Title: tnni2b.2 – Troponin I type 2b (skeletal, fast), tandem duplicate 2, Danio rerio [Q6DHP2]

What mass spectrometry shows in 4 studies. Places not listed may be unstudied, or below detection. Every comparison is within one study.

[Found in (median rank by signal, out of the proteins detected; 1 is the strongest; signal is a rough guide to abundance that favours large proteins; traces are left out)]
  larval trunk — rank 290 of 5700 (1 study)
  larva — rank 350 of 1300 (1 study)
  liver — rank 400 of 700 (1 study)
  atrium — rank 3400 of 5300 (1 study)